Ventricular zone-expressed PH domain-containing protein 1 (Veph1), Mus musculus

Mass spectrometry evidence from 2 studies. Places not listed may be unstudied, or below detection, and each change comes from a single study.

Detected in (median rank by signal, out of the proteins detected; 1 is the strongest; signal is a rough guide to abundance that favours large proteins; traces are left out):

podocytes — rank 3200 of 7400 (1 study)

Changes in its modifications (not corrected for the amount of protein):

S430 phosphorylation (A1A535): mouse NMuMG mammary epithelial cells stably expressing the indicated construct | full-length Fgfr2 overexpression vs GFP | 1.7-fold higher (n=4)
S430 phosphorylation (A1A535): mouse NMuMG mammary epithelial cells stably expressing the indicated construct | Fgfr2 lacking exon 18 overexpression vs GFP | 1.7-fold higher (n=4)